# EMC5 (ER membrane protein complex subunit 5), Saccharomyces cerevisiae

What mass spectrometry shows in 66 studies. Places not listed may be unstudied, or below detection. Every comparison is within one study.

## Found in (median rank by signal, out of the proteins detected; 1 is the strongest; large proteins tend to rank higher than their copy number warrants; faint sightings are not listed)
• cultured cells; rank 1400 of 3500 (52 studies, middle half 1200 to 1700)
• colonies; rank 1700 of 2500 (1 study)

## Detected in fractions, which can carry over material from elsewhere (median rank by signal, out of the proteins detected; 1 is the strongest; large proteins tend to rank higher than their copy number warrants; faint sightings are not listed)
• cultured cells, vacuolar membrane; rank 220 of 2600 (1 study)
• cultured cells, ER membranes, Rtn1 immunoisolation; rank 250 of 1600 (1 study)
• cultured cells, 6,000 g pellet; rank 410 of 4000 (1 study)
• cultured cells, vacuoles; rank 400 of 2000 (2 studies)
• cultured cells, 1,000 g pellet; rank 560 of 3900 (1 study)
• cultured cells, 3,000 g pellet; rank 580 of 3900 (1 study)
• cultured cells, 12,000 g pellet; rank 590 of 3600 (1 study)
• cultured cells, nucleus; rank 570 of 3300 (1 study)
• cultured cells, mitochondria; rank 580 of 3000 (3 studies, 480 to 660)
• cultured cells, carbonate-washed membranes; rank 760 of 2900 (1 study)
• cultured cells, insoluble fraction; rank 780 of 2800 (1 study)

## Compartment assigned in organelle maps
• endoplasmic reticulum; yeast cells

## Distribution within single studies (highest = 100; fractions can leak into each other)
• fractions of cultured cells: ER membranes, Rtn1 immunoisolation 100, carbonate-washed membranes 21, crude membranes 8, whole 4
• fractions of cultured cells: 6,000 g pellet 100, 3,000 g pellet 76, 1,000 g pellet 71, 12,000 g pellet 47, down to 24,000 g pellet 14

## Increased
• Saccharomyces cerevisiae chemostat cultures at dilution rate 0.2 per hour; nitrogen limitation (C/N 50) vs carbon limitation: 1.5x (n=2)

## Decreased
• Saccharomyces cerevisiae P1 strain colonies grown 4 days on GMA medium; psr1 psr2 double deletion vs wild type: 1.6x (n=3)
• chromatin fraction of alpha-factor G1-arrested Saccharomyces cerevisiae cells; Zeocin vs untreated, in wild-type cells: 1.5x (n=3)
• Saccharomyces cerevisiae cells; Hsf1 depletion with Msn2/Msn4 deletion vs wild type, at 37 °C for 60 min: 1.8x (n=3)
• clarified lysate of Saccharomyces cerevisiae BY4742 cells from log-phase culture; desiccated and rehydrated soluble fraction vs total lysate: 6.4x (n=3)

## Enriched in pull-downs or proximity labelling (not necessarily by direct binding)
• cobalt-affinity pull-downs from UV-irradiated Saccharomyces cerevisiae W303 cells; His-Hsc82 pull-down vs untagged strain pull-down: quantified only in His-Hsc82 WT (n=3)
• anti-GFP pull-downs from Saccharomyces cerevisiae rho0 cells lacking mitochondrial DNA grown in galactose medium; Hsp78-GFP pull-down vs control pull-down, both in rho0 cells: quantified only in rho0 Hsp78-GFP (n=4)
• anti-ALFA pull-downs from Saccharomyces cerevisiae cells; ALFA-tagged Lcb1 pull-down vs untagged control pull-down: 22x (n=3)
• anti-ALFA pull-downs from Saccharomyces cerevisiae cells; ALFA-tagged Lcb1 lacking transmembrane helix 1 pull-down vs untagged control pull-down: 3.2x (n=3)

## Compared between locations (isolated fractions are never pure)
• Saccharomyces cerevisiae cells expressing Elo3 bait grown in SCD complete medium; Elo3-isolated ER membranes vs whole cell lysate: 42x higher (n=3)
• Saccharomyces cerevisiae cells expressing Rtn1 bait grown in SCD complete medium; Rtn1-isolated ER membranes vs whole cell lysate: 30x higher (n=3)